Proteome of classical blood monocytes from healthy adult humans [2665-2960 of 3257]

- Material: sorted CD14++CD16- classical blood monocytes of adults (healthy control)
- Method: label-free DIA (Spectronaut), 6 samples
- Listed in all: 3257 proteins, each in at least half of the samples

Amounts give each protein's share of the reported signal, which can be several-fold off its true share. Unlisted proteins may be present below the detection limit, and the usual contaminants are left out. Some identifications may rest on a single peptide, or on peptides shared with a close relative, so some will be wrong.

Exosome complex component 10 (EXOSC10) [Q01780]: 4.9 ppm; Cleavage stimulation factor subunit 1 (CSTF1) [Q05048]: 4.9 ppm, seen in 5 of 6; HEAT repeat-containing protein 3 (HEATR3) [Q7Z4Q2]: 4.9 ppm; Microsomal glutathione S-transferase 1 (MGST1) [P10620]: 4.9 ppm, seen in 3 of 6; Disheveled-associated activator of morphogenesis 1 (DAAM1) [Q9Y4D1]: 4.9 ppm, seen in 3 of 6; Elongation factor Ts, mitochondrial (TSFM) [P43897]: 4.8 ppm, seen in 4 of 6; Neutral cholesterol ester hydrolase 1 (NCEH1) [Q6PIU2]: 4.8 ppm, seen in 5 of 6; Protein SCO1 homolog, mitochondrial (SCO1) [O75880]: 4.8 ppm, seen in 4 of 6; Stabilin-1 (STAB1) [Q9NY15]: 4.8 ppm.
Vacuolar protein sorting-associated protein 28 homolog (VPS28) [Q9UK41]: 4.8 ppm, seen in 3 of 6; CD180 antigen (CD180) [Q99467]: 4.8 ppm, seen in 5 of 6; Ubiquitin carboxyl-terminal hydrolase 48 (USP48) [Q86UV5]: 4.8 ppm, seen in 3 of 6; Exportin-5 (XPO5) [Q9HAV4]: 4.8 ppm; Ribosome biogenesis protein BRX1 homolog (BRIX1) [Q8TDN6]: 4.8 ppm; Deubiquitinating protein VCPIP1 (VCPIP1) [Q96JH7]: 4.7 ppm, seen in 4 of 6; Erbin (ERBIN) [Q96RT1]: 4.7 ppm, seen in 5 of 6; Methyl-CpG-binding domain protein 4 (MBD4) [O95243]: 4.7 ppm; Syntaxin-6 (STX6) [O43752]: 4.7 ppm.
Cytochrome b-c1 complex subunit 10 (UQCR11) [O14957]: 4.7 ppm, seen in 3 of 6; tRNA (adenine(58)-N(1))-methyltransferase non-catalytic subunit TRM6 (TRMT6) [Q9UJA5]: 4.7 ppm, seen in 5 of 6; TSC22 domain family protein 4 (TSC22D4) [Q9Y3Q8]: 4.7 ppm; Volume-regulated anion channel subunit LRRC8D (LRRC8D) [Q7L1W4]: 4.6 ppm, seen in 3 of 6; Tyrosine-protein phosphatase non-receptor type 2 (PTPN2) [P17706]: 4.6 ppm, seen in 3 of 6; Transportin-3 (TNPO3) [Q9Y5L0]: 4.6 ppm, seen in 5 of 6; Golgin subfamily A member 3 (GOLGA3) [Q08378]: 4.6 ppm, seen in 5 of 6; Cytosolic iron-sulfur assembly component 2A (CIAO2A) [Q9H5X1]: 4.6 ppm, seen in 4 of 6; Integrin alpha-4 (ITGA4) [P13612]: 4.6 ppm.
BCL2/adenovirus E1B 19 kDa protein-interacting protein 2 (BNIP2) [Q12982]: 4.6 ppm, seen in 5 of 6; Small ribosomal subunit protein mS35 (MRPS35) [P82673]: 4.6 ppm, seen in 5 of 6; Small glutamine-rich tetratricopeptide repeat-containing protein alpha (SGTA) [O43765]: 4.6 ppm, seen in 5 of 6; Integrator complex subunit 4 (INTS4) [Q96HW7]: 4.6 ppm, seen in 3 of 6; Isochorismatase domain-containing protein 2 (ISOC2) [Q96AB3]: 4.6 ppm, seen in 5 of 6; Zinc finger Ran-binding domain-containing protein 2 (ZRANB2) [O95218]: 4.6 ppm, seen in 3 of 6; AMP deaminase 3 (AMPD3) [Q01432]: 4.6 ppm; Carboxy-terminal domain RNA polymerase II polypeptide A small phosphatase 1 (CTDSP1) [Q9GZU7]: 4.6 ppm, seen in 5 of 6; Death-associated protein kinase 3 (DAPK3) [O43293]: 4.5 ppm, seen in 3 of 6.
Heterogeneous nuclear ribonucleoprotein L-like (HNRNPLL) [Q8WVV9]: 4.5 ppm; Spliceosome-associated protein CWC15 homolog (CWC15) [Q9P013]: 4.5 ppm, seen in 5 of 6; Trafficking protein particle complex subunit 1 (TRAPPC1) [Q9Y5R8]: 4.5 ppm; Glutaryl-CoA dehydrogenase, mitochondrial (GCDH) [Q92947]: 4.5 ppm, seen in 5 of 6; RNA polymerase II-associated protein 3 (RPAP3) [Q9H6T3]: 4.5 ppm, seen in 4 of 6; Tripartite motif-containing protein 26 (TRIM26) [Q12899]: 4.5 ppm, seen in 3 of 6; Nicastrin (NCSTN) [Q92542]: 4.5 ppm, seen in 3 of 6; Transmembrane protein 43 (TMEM43) [Q9BTV4]: 4.5 ppm, seen in 3 of 6; Dual E2 ubiquitin-conjugating enzyme/E3 ubiquitin-protein ligase BIRC6 (BIRC6) [Q9NR09]: 4.5 ppm.
Lysosomal acid lipase/cholesteryl ester hydrolase (LIPA) [P38571]: 4.5 ppm, seen in 4 of 6; Histone chaperone ASF1A (ASF1A) [Q9Y294]: 4.5 ppm, seen in 4 of 6; Stromal cell-derived factor 2-like protein 1 (SDF2L1) [Q9HCN8]: 4.5 ppm, seen in 3 of 6; Deoxyuridine 5'-triphosphate nucleotidohydrolase, mitochondrial (DUT) [P33316]: 4.5 ppm, seen in 5 of 6; ATP-dependent clpX-like chaperone, mitochondrial (CLPX) [O76031]: 4.5 ppm, seen in 5 of 6; Pyruvate dehydrogenase protein X component, mitochondrial (PDHX) [O00330]: 4.4 ppm, seen in 5 of 6; Immunoglobulin alpha Fc receptor (FCAR) [P24071]: 4.4 ppm, seen in 3 of 6; Ras-related protein Rab-34 (RAB34) [Q9BZG1]: 4.4 ppm, seen in 3 of 6; Nicotinamide/nicotinic acid mononucleotide adenylyltransferase 1 (NMNAT1) [Q9HAN9]: 4.4 ppm, seen in 5 of 6.
Density-regulated protein (DENR) [O43583]: 4.4 ppm, seen in 5 of 6; Metastasis-associated protein MTA1 (MTA1) [Q13330]: 4.3 ppm; 3-hydroxyisobutyryl-CoA hydrolase, mitochondrial (HIBCH) [Q6NVY1]: 4.3 ppm, seen in 5 of 6; Large ribosomal subunit protein uL1m (MRPL1) [Q9BYD6]: 4.3 ppm, seen in 5 of 6; Ribosome production factor 2 homolog (RPF2) [Q9H7B2]: 4.3 ppm, seen in 5 of 6; Oxysterol-binding protein 1 (OSBP) [P22059]: 4.3 ppm, seen in 3 of 6; Trafficking protein particle complex subunit 8 (TRAPPC8) [Q9Y2L5]: 4.3 ppm, seen in 3 of 6; Ribose-phosphate pyrophosphokinase 1 (PRPS1) [P60891]: 4.3 ppm; DISP complex protein LRCH3 (LRCH3) [Q96II8]: 4.3 ppm, seen in 4 of 6.
GH3 domain-containing protein (GHDC) [Q8N2G8]: 4.3 ppm; Protein YIPF4 (YIPF4) [Q9BSR8]: 4.3 ppm, seen in 3 of 6; Cytosolic carboxypeptidase 1 (AGTPBP1) [Q9UPW5]: 4.3 ppm, seen in 4 of 6; Transcription initiation factor IIE subunit beta (GTF2E2) [P29084]: 4.3 ppm, seen in 5 of 6; Condensin complex subunit 2 (NCAPH) [Q15003]: 4.2 ppm, seen in 5 of 6; Ataxin-2-like protein (ATXN2L) [Q8WWM7]: 4.2 ppm, seen in 3 of 6; Ubiquitin-like FUBI-ribosomal protein eS30 fusion protein (FAU) [P62861]: 4.2 ppm, seen in 3 of 6; Trans-Golgi network integral membrane protein 2 (TGOLN2) [O43493]: 4.2 ppm, seen in 5 of 6; Lysophosphatidylcholine acyltransferase 1 (LPCAT1) [Q8NF37]: 4.2 ppm, seen in 5 of 6.
RNA-binding protein 47 (RBM47) [A0AV96]: 4.2 ppm, seen in 4 of 6; Transcription initiation factor IIA subunit 1 (GTF2A1) [P52655]: 4.2 ppm, seen in 4 of 6; E3 ubiquitin-protein ligase TRIM56 (TRIM56) [Q9BRZ2]: 4.2 ppm, seen in 5 of 6; Large ribosomal subunit protein bL21m (MRPL21) [Q7Z2W9]: 4.2 ppm, seen in 3 of 6; Pleiotropic regulator 1 (PLRG1) [O43660]: 4.2 ppm, seen in 5 of 6; Transforming growth factor-beta receptor-associated protein 1 (TGFBRAP1) [Q8WUH2]: 4.1 ppm; Vacuolar fusion protein CCZ1 homolog B (CCZ1B/CCZ1) [P86790]: 4.1 ppm, seen in 4 of 6; 5'-3' exoribonuclease 1 (XRN1) [Q8IZH2]: 4.1 ppm; Zinc finger CCCH-type with G patch domain-containing protein (ZGPAT) [Q8N5A5]: 4.1 ppm, seen in 5 of 6.
Nurim (NRM) [Q8IXM6]: 4.1 ppm, seen in 3 of 6; Phosphatidate cytidylyltransferase 2 (CDS2) [O95674]: 4.1 ppm, seen in 4 of 6; Cytosolic Fe-S cluster assembly factor NUBP2 (NUBP2) [Q9Y5Y2]: 4.1 ppm, seen in 5 of 6; Eukaryotic translation initiation factor 5B (EIF5B) [O60841]: 4.1 ppm, seen in 5 of 6; Secretory carrier-associated membrane protein 3 (SCAMP3) [O14828]: 4.1 ppm, seen in 5 of 6; Cullin-1 (CUL1) [Q13616]: 4.1 ppm, seen in 5 of 6; Xaa-Pro dipeptidase (PEPD) [P12955]: 4.1 ppm, seen in 5 of 6; C-C motif chemokine 5 (CCL5) [P13501]: 4 ppm, seen in 3 of 6; Lysophospholipid acyltransferase 5 (LPCAT3) [Q6P1A2]: 4 ppm, seen in 3 of 6.
Exopolyphosphatase PRUNE1 (PRUNE1) [Q86TP1]: 4 ppm, seen in 3 of 6; Nucleolar protein 9 (NOP9) [Q86U38]: 4 ppm, seen in 3 of 6; Zinc finger protein 385A (ZNF385A) [Q96PM9]: 4 ppm, seen in 3 of 6; Regulator of G-protein signaling 10 (RGS10) [O43665]: 4 ppm, seen in 5 of 6; TBC1 domain family member 13 (TBC1D13) [Q9NVG8]: 4 ppm, seen in 4 of 6; DNA-directed RNA polymerases I and III subunit RPAC1 (POLR1C) [O15160]: 4 ppm, seen in 5 of 6; Ubiquinone biosynthesis protein COQ9, mitochondrial (COQ9) [O75208]: 4 ppm, seen in 4 of 6; Four and a half LIM domains protein 3 (FHL3) [Q13643]: 4 ppm, seen in 4 of 6; Ras-related GTP-binding protein B (RRAGB/RRAGA) [Q5VZM2]: 4 ppm, seen in 3 of 6.
2',5'-phosphodiesterase 12 (PDE12) [Q6L8Q7]: 4 ppm, seen in 4 of 6; Remodeling and spacing factor 1 (RSF1) [Q96T23]: 3.9 ppm, seen in 3 of 6; ADP-ribosylation factor-like protein 2 (ARL2) [P36404]: 3.9 ppm, seen in 4 of 6; ATR-interacting protein (ATRIP) [Q8WXE1]: 3.9 ppm, seen in 3 of 6; Methylosome subunit pICln (CLNS1A) [P54105]: 3.9 ppm, seen in 3 of 6; DNA methyltransferase 1-associated protein 1 (DMAP1) [Q9NPF5]: 3.9 ppm; ATP-dependent zinc metalloprotease YME1L1 (YME1L1) [Q96TA2]: 3.9 ppm, seen in 4 of 6; Zinc finger protein ZPR1 (ZPR1) [O75312]: 3.9 ppm, seen in 5 of 6; Methylcrotonoyl-CoA carboxylase beta chain, mitochondrial (MCCC2) [Q9HCC0]: 3.9 ppm, seen in 4 of 6.
Bcl-2-like protein 1 (BCL2L1) [Q07817]: 3.9 ppm; Ras GTPase-activating protein 1 (RASA1) [P20936]: 3.9 ppm; Protein FAM162A (FAM162A) [Q96A26]: 3.9 ppm, seen in 4 of 6; Biogenesis of lysosome-related organelles complex 1 subunit 3 (BLOC1S3) [Q6QNY0]: 3.9 ppm, seen in 5 of 6; Transport and Golgi organization protein 1 homolog (MIA3) [Q5JRA6]: 3.8 ppm; Alpha-galactosidase A (GLA) [P06280]: 3.8 ppm, seen in 5 of 6; Interleukin-1 receptor-associated kinase 4 (IRAK4) [Q9NWZ3]: 3.8 ppm, seen in 3 of 6; Arginyl-tRNA--protein transferase 1 (ATE1) [O95260]: 3.8 ppm, seen in 3 of 6; Signal transducer and activator of transcription 2 (STAT2) [P52630]: 3.8 ppm, seen in 4 of 6.
Transcription factor JunB (JUNB) [P17275]: 3.8 ppm, seen in 5 of 6; RING-type E3 ubiquitin-protein ligase PPIL2 (PPIL2) [Q13356]: 3.8 ppm, seen in 5 of 6; Bax inhibitor 1 (TMBIM6) [P55061]: 3.8 ppm; Syntaxin-16 (STX16) [O14662]: 3.8 ppm, seen in 4 of 6; Arrestin domain-containing protein 1 (ARRDC1) [Q8N5I2]: 3.8 ppm, seen in 4 of 6; Rab5 GDP/GTP exchange factor (RABGEF1) [Q9UJ41]: 3.8 ppm, seen in 4 of 6; MICOS complex subunit MIC26 (APOO) [Q9BUR5]: 3.7 ppm, seen in 3 of 6; Calpain-7 (CAPN7) [Q9Y6W3]: 3.7 ppm, seen in 4 of 6; GTP-binding protein Rheb (RHEB) [Q15382]: 3.7 ppm, seen in 4 of 6.
Immediate early response 3-interacting protein 1 (IER3IP1) [Q9Y5U9]: 3.7 ppm, seen in 3 of 6; Dual specificity protein phosphatase 23 (DUSP23) [Q9BVJ7]: 3.7 ppm, seen in 4 of 6; ADP-ribosylhydrolase ARH1 (ADPRH) [P54922]: 3.7 ppm, seen in 5 of 6; Tyrosine--tRNA ligase, mitochondrial (YARS2) [Q9Y2Z4]: 3.7 ppm, seen in 5 of 6; DnaJ homolog subfamily C member 10 (DNAJC10) [Q8IXB1]: 3.7 ppm, seen in 4 of 6; SCY1-like protein 2 (SCYL2) [Q6P3W7]: 3.7 ppm, seen in 4 of 6; Testis-expressed protein 264 (TEX264) [Q9Y6I9]: 3.7 ppm, seen in 5 of 6; TRAF3-interacting JNK-activating modulator (TRAF3IP3) [Q9Y228]: 3.7 ppm, seen in 4 of 6; Antiviral innate immune response receptor RIG-I (RIGI) [O95786]: 3.7 ppm, seen in 4 of 6.
TRAF-type zinc finger domain-containing protein 1 (TRAFD1) [O14545]: 3.6 ppm; Alpha-1,3-mannosyl-glycoprotein 2-beta-N-acetylglucosaminyltransferase (MGAT1) [P26572]: 3.6 ppm, seen in 4 of 6; TP53-binding protein 1 (TP53BP1) [Q12888]: 3.6 ppm, seen in 5 of 6; Vacuolar protein sorting-associated protein 8 homolog (VPS8) [Q8N3P4]: 3.6 ppm, seen in 5 of 6; Haloacid dehalogenase-like hydrolase domain-containing protein 2 (HDHD2) [Q9H0R4]: 3.6 ppm; Polymerase delta-interacting protein 2 (POLDIP2) [Q9Y2S7]: 3.6 ppm, seen in 5 of 6; Integrator complex subunit 1 (INTS1) [Q8N201]: 3.6 ppm, seen in 3 of 6; Lymphocyte function-associated antigen 3 (CD58) [P19256]: 3.6 ppm, seen in 4 of 6; Cullin-4B (CUL4B) [Q13620]: 3.6 ppm, seen in 4 of 6.
Sterol-4-alpha-carboxylate 3-dehydrogenase, decarboxylating (NSDHL) [Q15738]: 3.6 ppm, seen in 4 of 6; Ribosyldihydronicotinamide dehydrogenase [quinone] (NQO2) [P16083]: 3.6 ppm, seen in 3 of 6; Ribosome maturation protein SBDS (SBDS) [Q9Y3A5]: 3.6 ppm, seen in 5 of 6; Splicing regulatory glutamine/lysine-rich protein 1 (SREK1) [Q8WXA9]: 3.6 ppm, seen in 3 of 6; Regulator of MON1-CCZ1 complex (RMC1) [Q96DM3]: 3.6 ppm, seen in 5 of 6; Cytochrome P450 20A1 (CYP20A1) [Q6UW02]: 3.6 ppm; Inactive hydroxysteroid dehydrogenase-like protein 1 (HSDL1) [Q3SXM5]: 3.5 ppm; [Pyruvate dehydrogenase (acetyl-transferring)] kinase isozyme 3, mitochondrial (PDK3) [Q15120]: 3.5 ppm, seen in 4 of 6; Zinc finger protein 507 (ZNF507) [Q8TCN5]: 3.5 ppm, seen in 3 of 6.
SPARC (SPARC) [P09486]: 3.5 ppm, seen in 5 of 6; Metalloreductase STEAP3 (STEAP3) [Q658P3]: 3.5 ppm, seen in 3 of 6; Ubiquitin carboxyl-terminal hydrolase MINDY-1 (MINDY1) [Q8N5J2]: 3.5 ppm, seen in 5 of 6; Ubiquitin-like protein ISG15 (ISG15) [P05161]: 3.5 ppm, seen in 3 of 6; Mediator of RNA polymerase II transcription subunit 4 (MED4) [Q9NPJ6]: 3.5 ppm, seen in 4 of 6; Protein tyrosine phosphatase type IVA 2 (PTP4A2) [Q12974]: 3.5 ppm, seen in 3 of 6; Protein unc-93 homolog B1 (UNC93B1) [Q9H1C4]: 3.5 ppm; Small ribosomal subunit protein mS22 (MRPS22) [P82650]: 3.5 ppm, seen in 4 of 6; N-acylglucosamine 2-epimerase (RENBP) [P51606]: 3.5 ppm, seen in 3 of 6.
Signal recognition particle 19 kDa protein (SRP19) [P09132]: 3.5 ppm; Sequestosome-1 (SQSTM1) [Q13501]: 3.5 ppm, seen in 3 of 6; Acyl-coenzyme A thioesterase 2, mitochondrial (ACOT2/ACOT1) [P49753]: 3.5 ppm, seen in 4 of 6; Dynactin subunit 5 (DCTN5) [Q9BTE1]: 3.5 ppm, seen in 5 of 6; CNK3/IPCEF1 fusion protein (CNK3/IPCEF1/IPCEF1) [G9CGD6]: 3.5 ppm, seen in 4 of 6; Formin-binding protein 4 (FNBP4) [Q8N3X1]: 3.4 ppm, seen in 5 of 6; WD repeat- and FYVE domain-containing protein 4 (WDFY4) [Q6ZS81]: 3.4 ppm; RNA-binding protein FXR2 (FXR2) [P51116]: 3.4 ppm, seen in 3 of 6; Cytoplasmic dynein 1 light intermediate chain 2 (DYNC1LI2) [O43237]: 3.4 ppm, seen in 3 of 6.
Endoribonuclease LACTB2 (LACTB2) [Q53H82]: 3.4 ppm; COMM domain-containing protein 6 (COMMD6) [Q7Z4G1]: 3.4 ppm, seen in 3 of 6; Nardilysin (NRDC) [O43847]: 3.4 ppm, seen in 4 of 6; Thiosulfate:glutathione sulfurtransferase (TSTD1) [Q8NFU3]: 3.4 ppm, seen in 5 of 6; Intercellular adhesion molecule 1 (ICAM1) [P05362]: 3.4 ppm, seen in 4 of 6; Ras-related protein R-Ras (RRAS) [P10301]: 3.4 ppm, seen in 3 of 6; Aspartate aminotransferase, cytoplasmic (GOT1) [P17174]: 3.4 ppm, seen in 5 of 6; Golgi SNAP receptor complex member 2 (GOSR2) [O14653]: 3.4 ppm, seen in 5 of 6; COMM domain-containing protein 10 (COMMD10) [Q9Y6G5]: 3.4 ppm, seen in 3 of 6.
Ubiquitin-like protein 4A (UBL4A) [P11441]: 3.4 ppm, seen in 5 of 6; Importin subunit alpha-5 (KPNA1) [P52294]: 3.3 ppm, seen in 5 of 6; Caspase-3 (CASP3) [P42574]: 3.3 ppm, seen in 4 of 6; Target of EGR1 protein 1 (TOE1) [Q96GM8]: 3.3 ppm, seen in 3 of 6; tRNA methyltransferase 10 homolog C (TRMT10C) [Q7L0Y3]: 3.3 ppm, seen in 5 of 6; Protein FAM32A (FAM32A) [Q9Y421]: 3.3 ppm, seen in 4 of 6; L-aminoadipate-semialdehyde dehydrogenase-phosphopantetheinyl transferase (AASDHPPT) [Q9NRN7]: 3.3 ppm, seen in 4 of 6; Ferric-chelate reductase 1 (FRRS1) [Q6ZNA5]: 3.3 ppm, seen in 3 of 6; Small ribosomal subunit protein uS7m (MRPS7) [Q9Y2R9]: 3.3 ppm, seen in 4 of 6.
Integrator complex subunit 3 (INTS3) [Q68E01]: 3.3 ppm, seen in 5 of 6; Ras-related protein Rap-2c (RAP2C) [Q9Y3L5]: 3.3 ppm; Striatin-4 (STRN4) [Q9NRL3]: 3.3 ppm, seen in 5 of 6; Methylthioribulose-1-phosphate dehydratase (APIP) [Q96GX9]: 3.2 ppm; von Willebrand factor (VWF) [P04275]: 3.2 ppm, seen in 3 of 6; 5-azacytidine-induced protein 2 (AZI2) [Q9H6S1]: 3.2 ppm, seen in 3 of 6; Pleckstrin homology domain-containing family A member 2 (PLEKHA2) [Q9HB19]: 3.2 ppm, seen in 4 of 6; NADH dehydrogenase [ubiquinone] 1 alpha subcomplex subunit 7 (NDUFA7) [O95182]: 3.2 ppm, seen in 3 of 6; RNA-binding protein 7 (RBM7) [Q9Y580]: 3.2 ppm, seen in 5 of 6.
Vesicle transport protein USE1 (USE1) [Q9NZ43]: 3.2 ppm, seen in 5 of 6; Quinone oxidoreductase-like protein 1 (CRYZL1) [O95825]: 3.2 ppm, seen in 3 of 6; Adenylate kinase 4, mitochondrial (AK4) [P27144]: 3.2 ppm, seen in 3 of 6; F-box only protein 30 (FBXO30) [Q8TB52]: 3.2 ppm, seen in 3 of 6; NudC domain-containing protein 1 (NUDCD1) [Q96RS6]: 3.2 ppm, seen in 4 of 6; Matrix metalloproteinase-9 (MMP9) [P14780]: 3.1 ppm, seen in 4 of 6; Superoxide dismutase [Mn], mitochondrial (SOD2) [P04179]: 3.1 ppm, seen in 4 of 6; Zinc finger CCCH domain-containing protein 7B (ZC3H7B) [Q9UGR2]: 3.1 ppm; Zinc finger matrin-type protein 2 (ZMAT2) [Q96NC0]: 3.1 ppm, seen in 3 of 6.
WD repeat-containing protein 3 (WDR3) [Q9UNX4]: 3.1 ppm, seen in 5 of 6; Tetratricopeptide repeat protein 1 (TTC1) [Q99614]: 3.1 ppm, seen in 3 of 6; General transcription factor 3C polypeptide 1 (GTF3C1) [Q12789]: 3.1 ppm, seen in 5 of 6; GA-binding protein alpha chain (GABPA) [Q06546]: 3.1 ppm, seen in 3 of 6; Cyclin-dependent kinase 9 (CDK9) [P50750]: 3.1 ppm, seen in 5 of 6; Nucleoside diphosphate kinase 3 (NME3) [Q13232]: 3.1 ppm, seen in 3 of 6; GDP-mannose 4,6 dehydratase (GMDS) [O60547]: 3.1 ppm, seen in 3 of 6; Phosphomannomutase 2 (PMM2) [O15305]: 3.1 ppm; Ribonuclease K6 (RNASE6) [Q93091]: 3.1 ppm, seen in 3 of 6.
Transcription regulator protein BACH1 (BACH1) [O14867]: 3.1 ppm, seen in 5 of 6; TATA-binding protein-associated factor 172 (BTAF1) [O14981]: 3.1 ppm, seen in 3 of 6; Rho GTPase-activating protein 15 (ARHGAP15) [Q53QZ3]: 3.1 ppm; U3 small nucleolar RNA-associated protein 14 homolog A (UTP14A) [Q9BVJ6]: 3 ppm, seen in 5 of 6; Thioredoxin-like protein 4A (TXNL4A) [P83876]: 3 ppm, seen in 5 of 6; RAB7A-interacting MON1-CCZ1 complex subunit 1 (RIMOC1) [A6NDU8]: 3 ppm, seen in 5 of 6; Phosphatidylinositol-3,5-bisphosphate 3-phosphatase MTMR6 (MTMR6) [Q9Y217]: 3 ppm, seen in 3 of 6; Ras-related GTP-binding protein C (RRAGC/RRAGD) [Q9HB90]: 3 ppm, seen in 4 of 6; Integrator complex assembly factor BRAT1 (BRAT1) [Q6PJG6]: 3 ppm, seen in 5 of 6.
Cyclin-dependent kinase inhibitor 1B (CDKN1B) [P46527]: 3 ppm, seen in 5 of 6; Uridine phosphorylase 1 (UPP1) [Q16831]: 3 ppm, seen in 3 of 6; Ubiquitin carboxyl-terminal hydrolase 4 (USP4) [Q13107]: 3 ppm, seen in 4 of 6; Small ribosomal subunit protein bS6m (MRPS6) [P82932]: 3 ppm, seen in 5 of 6; Histone deacetylase 2 (HDAC2) [Q92769]: 3 ppm, seen in 3 of 6; Zinc finger protein 638 (ZNF638) [Q14966]: 3 ppm, seen in 4 of 6; Transcription initiation factor IIB (GTF2B) [Q00403]: 3 ppm; Pleckstrin homology domain-containing family O member 1 (PLEKHO1) [Q53GL0]: 3 ppm, seen in 3 of 6; Very-long-chain (3R)-3-hydroxyacyl-CoA dehydratase 4 (HACD4) [Q5VWC8]: 3 ppm, seen in 5 of 6.
ATP-dependent Clp protease proteolytic subunit, mitochondrial (CLPP) [Q16740]: 3 ppm, seen in 4 of 6; Melanoma-associated antigen E1 (MAGEE1) [Q9HCI5]: 2.9 ppm; 28 kDa heat- and acid-stable phosphoprotein (PDAP1) [Q13442]: 2.9 ppm, seen in 4 of 6; Protein NipSnap homolog 1 (NIPSNAP1) [Q9BPW8]: 2.9 ppm; Serine/threonine-protein kinase 24 (STK24) [Q9Y6E0]: 2.9 ppm, seen in 4 of 6; Synaptogyrin-1 (SYNGR1) [O43759]: 2.9 ppm, seen in 3 of 6; CCAAT/enhancer-binding protein alpha (CEBPA) [P49715]: 2.9 ppm, seen in 4 of 6; Rho guanine nucleotide exchange factor 18 (ARHGEF18) [Q6ZSZ5]: 2.9 ppm, seen in 3 of 6; TBC domain-containing protein kinase-like protein (TBCK) [Q8TEA7]: 2.9 ppm, seen in 3 of 6.
Small ribosomal subunit protein uS9m (MRPS9) [P82933]: 2.8 ppm, seen in 5 of 6; Large ribosomal subunit protein mL64 (GADD45GIP1) [Q8TAE8]: 2.8 ppm, seen in 5 of 6; DCN1-like protein 1 (DCUN1D1) [Q96GG9]: 2.8 ppm, seen in 3 of 6; High mobility group nucleosome-binding domain-containing protein 4 (HMGN4) [O00479]: 2.8 ppm, seen in 5 of 6; Sterol 26-hydroxylase, mitochondrial (CYP27A1) [Q02318]: 2.8 ppm, seen in 3 of 6; Nuclear distribution protein nudE-like 1 (NDEL1/NDE1) [Q9GZM8]: 2.8 ppm, seen in 5 of 6; Sterile alpha motif domain-containing protein 1 (SAMD1) [Q6SPF0]: 2.8 ppm, seen in 3 of 6; Exocyst complex component 5 (EXOC5) [O00471]: 2.8 ppm, seen in 3 of 6; GDH/6PGL endoplasmic bifunctional protein (H6PD) [O95479]: 2.8 ppm, seen in 3 of 6.
Golgin subfamily B member 1 (GOLGB1) [Q14789]: 2.8 ppm, seen in 3 of 6; C2 domain-containing protein 5 (C2CD5) [Q86YS7]: 2.8 ppm, seen in 3 of 6; IgG receptor FcRn large subunit p51 (FCGRT) [P55899]: 2.8 ppm, seen in 4 of 6; Cullin-2 (CUL2) [Q13617]: 2.8 ppm, seen in 4 of 6; DNA dC->dU-editing enzyme APOBEC-3A (APOBEC3A/APOBEC3B) [P31941]: 2.8 ppm, seen in 3 of 6; U3 small nucleolar ribonucleoprotein protein IMP3 (IMP3) [Q9NV31]: 2.7 ppm, seen in 4 of 6; Protein ELYS (AHCTF1) [Q8WYP5]: 2.7 ppm, seen in 3 of 6; Integrator complex subunit 13 (INTS13) [Q9NVM9]: 2.7 ppm, seen in 3 of 6; Transforming acidic coiled-coil-containing protein 3 (TACC3) [Q9Y6A5]: 2.7 ppm, seen in 3 of 6.
Oxaloacetate tautomerase FAHD2A, mitochondrial (FAHD2A) [Q96GK7]: 2.7 ppm; WD repeat-containing protein 81 (WDR81) [Q562E7]: 2.7 ppm, seen in 3 of 6; ADP-ribosylation factor-like protein 3 (ARL3) [P36405]: 2.7 ppm, seen in 5 of 6; Leukocyte immunoglobulin-like receptor subfamily B member 3 (LILRB3) [O75022]: 2.7 ppm, seen in 3 of 6; N-terminal kinase-like protein (SCYL1) [Q96KG9]: 2.7 ppm, seen in 3 of 6; Glutamate--cysteine ligase regulatory subunit (GCLM) [P48507]: 2.7 ppm, seen in 4 of 6; A-kinase anchor protein 8 (AKAP8) [O43823]: 2.7 ppm; Lysosomal acid glucosylceramidase (GBA1) [P04062]: 2.7 ppm, seen in 5 of 6; Cytochrome b5 reductase 4 (CYB5R4) [Q7L1T6]: 2.7 ppm, seen in 5 of 6.
Sorting nexin-4 (SNX4) [O95219]: 2.7 ppm, seen in 4 of 6; Glycogen synthase kinase-3 beta (GSK3B) [P49841]: 2.7 ppm, seen in 5 of 6; Methylmalonyl-CoA epimerase, mitochondrial (MCEE) [Q96PE7]: 2.7 ppm, seen in 5 of 6; Diacylglycerol kinase zeta (DGKZ) [Q13574]: 2.7 ppm, seen in 3 of 6; Glutaminyl-peptide cyclotransferase-like protein (QPCTL) [Q9NXS2]: 2.7 ppm, seen in 5 of 6; Acyl carrier protein, mitochondrial (NDUFAB1) [O14561]: 2.7 ppm, seen in 4 of 6; cAMP-dependent protein kinase type II-beta regulatory subunit (PRKAR2B) [P31323]: 2.7 ppm; Mitochondrial import inner membrane translocase subunit Tim29 (TIMM29) [Q9BSF4]: 2.6 ppm, seen in 3 of 6; Torsin-2A (TOR2A) [Q5JU69]: 2.6 ppm, seen in 3 of 6.
Protein strawberry notch homolog 1 (SBNO1) [A3KN83]: 2.6 ppm, seen in 3 of 6; Transcription initiation factor TFIID subunit 10 (TAF10) [Q12962]: 2.6 ppm, seen in 3 of 6; Inositol 1,4,5-triphosphate receptor associated 1 (IRAG1) [Q9Y6F6]: 2.6 ppm, seen in 3 of 6; Nucleoporin Nup37 (NUP37) [Q8NFH4]: 2.6 ppm, seen in 4 of 6; MYG1 exonuclease (MYG1) [Q9HB07]: 2.6 ppm, seen in 3 of 6; Fibroleukin (FGL2) [Q14314]: 2.6 ppm, seen in 4 of 6; Transcription initiation factor TFIID subunit 6 (TAF6) [P49848]: 2.6 ppm, seen in 4 of 6; UAP56-interacting factor (FYTTD1) [Q96QD9]: 2.6 ppm, seen in 3 of 6; Propionyl-CoA carboxylase beta chain, mitochondrial (PCCB) [P05166]: 2.6 ppm, seen in 3 of 6.
Pre-mRNA-splicing factor 38B (PRPF38B) [Q5VTL8]: 2.6 ppm, seen in 3 of 6; UDP-N-acetylhexosamine pyrophosphorylase-like protein 1 (UAP1L1) [Q3KQV9]: 2.6 ppm, seen in 5 of 6; Natural resistance-associated macrophage protein 1 (SLC11A1) [P49279]: 2.5 ppm, seen in 3 of 6; UBX domain-containing protein 6 (UBXN6) [Q9BZV1]: 2.5 ppm, seen in 3 of 6; Ribosomal RNA-processing protein 8 (RRP8) [O43159]: 2.5 ppm, seen in 3 of 6; Tether containing UBX domain for GLUT4 (ASPSCR1) [Q9BZE9]: 2.5 ppm, seen in 3 of 6; Adenomatous polyposis coli protein 2 (APC2) [O95996]: 2.5 ppm, seen in 3 of 6; Myotubularin-related protein 12 (MTMR12) [Q9C0I1]: 2.5 ppm, seen in 3 of 6.